**Tcerg1 Transcription elongation regulator 1 in Mus musculus (entries 1 to 176 of 352)**

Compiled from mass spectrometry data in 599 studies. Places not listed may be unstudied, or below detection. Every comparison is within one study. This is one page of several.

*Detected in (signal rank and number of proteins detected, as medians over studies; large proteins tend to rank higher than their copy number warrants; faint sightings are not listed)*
- lymph node T cells  #210 of 7000 (1 study)
- activated CD4+ T cells  #250 of 4600 (2 studies, 210 to 290)
- spinal cord stem cell cultures  #310 of 4900 (1 study)
- dendritic cells  #120 of 560 (1 study)
- MH22a cells  #430 of 6300 (1 study)
- spermatocytes  #470 of 7000 (1 study)
- spermatogonia  #440 of 5900 (2 studies, 360 to 520)
- induced regulatory T cells  #380 of 3800 (1 study)
- embryo head  #530 of 7400 (1 study)
- T cells  #480 of 6100 (3 studies, 440 to 930)
- spleen B cells  #480 of 5900 (2 studies, 440 to 520)
- neocortex  #470 of 5100 (1 study)
- LLC cells  #500 of 5500 (1 study)
- B cells  #530 of 6000 (3 studies, 320 to 1000)
- somites  #600 of 7500 (1 study)
- posterior presomitic mesoderm  #610 of 7400 (1 study)
- anterior presomitic mesoderm  #620 of 7500 (1 study)
- Th17 cells  #490 of 4600 (2 studies, 150 to 830)
- forebrain excitatory neurons  #520 of 4700 (1 study)
- naive CD4+ T cells  #450 of 3500 (4 studies, 260 to 870)
- E0771 cells  #630 of 6000 (1 study)
- lung fibroblasts  #710 of 7100 (1 study)
- dorsal root ganglion macrophages  #370 of 1900 (1 study)
- cortical GFP-negative cells  #550 of 3900 (2 studies, 310 to 790)
- muscle satellite cells  #460 of 2700 (1 study)
- NSC-34 cells  #700 of 6300 (1 study)
- hepatoma cells  #830 of 8600 (1 study)
- B16-F10 cells  #780 of 7400 (1 study)
- naive CD8+ T cells  #620 of 4700 (2 studies, 460 to 780)
- Th2 cells  #790 of 7200 (2 studies, 700 to 880)
- head  #710 of 5800 (1 study)
- N9 microglia  #740 of 6300 (1 study)
- activated splenocytes  #670 of 5000 (1 study)
- activated B cells  #840 of 7800 (2 studies, 670 to 1000)
- MEF cells  #680 of 5100 (1 study)
- embryonic stem cells  #670 of 5000 (25 studies, middle half 640 to 990)
- mIMCD-3 cells  #690 of 5100 (2 studies, 590 to 780)
- CD4+ T cells  #770 of 6100 (9 studies, middle half 640 to 840)
- blood progenitor cells  #900 of 8300 (1 study)
- pluripotent stem cells  #830 of 7000 (1 study)
- B16 cells  #750 of 5600 (1 study)
- colon epithelium (Mus musculus with Citrobacter rodentium)  #810 of 6300 (1 study)
- bone marrow pro/pre-B cells  #660 of 4200 (1 study)
- spinal cord neural stem cells  #750 of 5400 (1 study)
- cytotoxic T cells  #840 of 6600 (5 studies, 820 to 920)
- kidney medullary cells  #690 of 4200 (1 study)
- cortical neurons (Mus musculus with West Nile virus)  #740 of 4800 (1 study)
- LM3 cells  #810 of 5800 (1 study)
- type II pneumocytes  #430 of 1600 (1 study)
- BMA3.1A7 cells  #790 of 5500 (1 study)
- inhibitory forebrain neurons  #670 of 3800 (1 study)
- skin fibroblasts  #810 of 5400 (1 study)
- femur  #880 of 6200 (1 study)
- Ba/F3 cells  #790 of 4900 (3 studies, 630 to 1200)
- neural retina  #890 of 6200 (2 studies, 810 to 970)
- preMegE bone marrow progenitors  #740 of 4200 (1 study)
- embryonic cerebral cortex  #900 of 6200 (2 studies, 890 to 910)
- Hoxb8-FL cells  #590 of 2600 (1 study)
- AML cells  #890 of 5600 (1 study)
- forebrain  #1000 of 7600 (1 study)
- gastruloids  #850 of 5000 (1 study)
- thymus  #1100 of 7800 (3 studies, 1000 to 1400)
- lineage-negative bone marrow cells  #760 of 4000 (1 study)
- lung tumor  #920 of 5500 (1 study)
- CGR8 cells  #960 of 6000 (1 study)
- liver sinusoidal endothelial cells  #1000 of 6500 (1 study)
- small intestine epithelium  #810 of 4200 (2 studies, 630 to 980)
- CLU177 cells  #800 of 4100 (1 study)
- small cell lung cancer cells  #950 of 5700 (1 study)
- T-cell blasts  #800 of 4100 (1 study)
- CD8+ T cells  #1000 of 6500 (15 studies, middle half 740 to 1100)
- RAW264.7 cells  #870 of 4900 (5 studies, 370 to 970)
- fibroblasts  #1000 of 6400 (2 studies, 840 to 1200)
- preCFU-E bone marrow progenitors  #840 of 4400 (1 study)
- MutuDC cells  #1000 of 6400 (1 study)
- primary myoblasts  #920 of 5000 (2 studies, 870 to 970)
- cortical neurons  #960 of 5500 (7 studies, 400 to 2300)
- round spermatids  #1000 of 6100 (2 studies, 430 to 1600)
- natural killer cells  #890 of 4600 (2 studies, 530 to 1200)
- peritoneal exudate cells  #910 of 4700 (1 study)
- leukemia stem cells  #1000 of 6100 (2 studies)
- forearm bone  #1100 of 6400 (1 study)
- primary neurons  #1300 of 9200 (1 study)
- NIH-3T3 cells  #910 of 4600 (8 studies, middle half 750 to 1200)
- pelvis  #1100 of 6100 (1 study)
- neuroblastoma tumor  #1300 of 8200 (2 studies, 1200 to 1300)
- orthotopic ovarian tumor  #420 of 930 (1 study)
- pre-B cells  #760 of 3000 (2 studies, 700 to 820)
- ovary  #1200 of 6900 (2 studies, 870 to 1400)
- RIL-175 cells  #610 of 1900 (1 study)
- mast cells  #1100 of 6600 (1 study)
- spleen T cells  #810 of 3300 (1 study)
- AML12 cells  #900 of 4100 (3 studies, 810 to 1600)
- microglia  #1100 of 6000 (9 studies, middle half 850 to 1400)
- glomeruli  #1400 of 9700 (1 study)
- cortical astrocytes  #1100 of 6500 (1 study)
- J774A.1 cells  #1100 of 5900 (1 study)
- alveolar type 2 cells  #880 of 3700 (1 study)
- tail tendon  #700 of 2300 (1 study)
- neural stem cells  #920 of 4000 (3 studies, 900 to 1400)
- spleen  #1200 of 6600 (11 studies, middle half 930 to 1400)
- pancreatic epithelial cells  #1100 of 5400 (1 study)
- glomerular endothelial cells  #920 of 4000 (1 study)
- retina  #910 of 3800 (14 studies, middle half 740 to 1200)
- iKras PDAC cells  #1100 of 5100 (1 study)
- marginal zone B cells  #1000 of 4900 (1 study)
- splenic marginal zone B cells  #1100 of 4900 (1 study)
- neural progenitor cells  #730 of 2400 (3 studies, 700 to 790)
- mesangial cells  #890 of 3500 (1 study)
- podocytes  #1200 of 5500 (2 studies, 1100 to 1200)
- immortalized bone marrow-derived macrophages  #1100 of 4400 (5 studies, 860 to 1100)
- Neuro-2a cells  #1400 of 6900 (3 studies, 750 to 1600)
- morula  #930 of 3300 (3 studies, 420 to 1400)
- peritoneal mast cells  #1100 of 4700 (1 study)
- blood basophils  #990 of 3700 (1 study)
- jejunum  #1400 of 6700 (2 studies, 1200 to 1500)
- ML-1 cells  #1400 of 7000 (1 study)
- testis  #1200 of 5200 (9 studies, middle half 900 to 1400)
- IMG microglial cells  #1500 of 7700 (2 studies, 1400 to 1500)
- C2C12 cells  #1300 of 6100 (2 studies, 870 to 1700)
- blastocyst  #1100 of 4300 (4 studies, 910 to 1400)
- cardiac outflow tract  #1300 of 6200 (1 study)
- dentate gyrus granule cell layer  #1000 of 3700 (1 study)
- intestinal epithelial cells  #1500 of 7300 (1 study)
- lung adenocarcinoma cells  #1300 of 5500 (1 study)
- intestine  #1500 of 7600 (3 studies, 1100 to 1900)
- cecal submucosal edema  #800 of 2100 (1 study)
- hematopoietic progenitor cells  #1500 of 6600 (1 study)
- liver endothelial cells  #1100 of 4100 (1 study)
- colon (Mus musculus with Citrobacter rodentium)  #1200 of 4700 (1 study)
- intestinal organoids  #1200 of 4600 (3 studies, 1200 to 1800)
- Pfa1 embryonic fibroblasts  #790 of 1900 (1 study)
- kidney glomerulus  #1700 of 8800 (1 study)
- BV-2 cells  #1400 of 6100 (4 studies, 1000 to 2300)
- embryonic fibroblasts  #1400 of 5300 (24 studies, middle half 840 to 1600)
- calvaria  #1300 of 4600 (1 study)
- bone marrow  #1300 of 4400 (4 studies, 610 to 1500)
- spinal cord macrophages  #1700 of 8400 (1 study)
- MPC3 cells  #960 of 2500 (1 study)
- oocytes  #1300 of 4700 (2 studies, 1100 to 1600)
- immortalized macrophages  #1400 of 4900 (1 study)
- pancreatic cancer cells  #1600 of 7100 (1 study)
- KPK cells  #1200 of 3700 (1 study)
- preosteoclasts  #1500 of 5600 (1 study)
- pancreatic cancer organoids  #1400 of 5100 (1 study)
- bone marrow neutrophils  #1300 of 4000 (3 studies, 1200 to 1300)
- cortical thymic epithelial cells  #1100 of 2900 (1 study)
- KP-1 cells  #1200 of 3600 (1 study)
- CT26 cells  #910 of 2100 (1 study)
- mammary tumor cells  #1100 of 2800 (2 studies)
- bone marrow-derived macrophages  #1600 of 6100 (9 studies, middle half 1300 to 1700)
- NCU10K cells  #1200 of 3600 (1 study)
- LSK hematopoietic stem and progenitor cells  #800 of 1500 (1 study)
- bone marrow monocytes  #1300 of 4100 (1 study)
- colon epithelial cells  #1400 of 4700 (5 studies, 780 to 2000)
- cortical projection neurons  #780 of 1400 (1 study)
- midbrain  #1500 of 5100 (1 study)
- cerebellum  #1500 of 5500 (9 studies, middle half 1200 to 1600)
- glomerulus  #1500 of 5100 (4 studies, 1100 to 2100)
- muscle stem cells  #1600 of 5900 (2 studies, 1500 to 1800)
- tenocytes  #1700 of 6200 (1 study)
- bEnd.3 cells  #1600 of 5300 (2 studies, 1300 to 1900)
- cardiac endothelial cells  #1000 of 2100 (1 study)
- retinal progenitor cells  #1500 of 4700 (1 study)
- sublingual gland  #1400 of 3900 (1 study)
- thalamus  #2100 of 8800 (1 study)
- lung neutrophils  #1400 of 4000 (2 studies)
- Hoxb8 progenitor cells  #1500 of 4800 (1 study)
- macrophages  #1700 of 5500 (2 studies, 1300 to 2100)
- reprogrammed hepatocytes  #1400 of 3800 (1 study)
- large intestine  #1900 of 7300 (1 study)
- lung tumor-derived cells  #970 of 1800 (1 study)
- Y1 cells  #1300 of 3400 (1 study)
- lens  #1300 of 3200 (1 study)
- ileum  #1800 of 6100 (1 study)
- paw skin  #2000 of 6900 (2 studies, 1600 to 2400)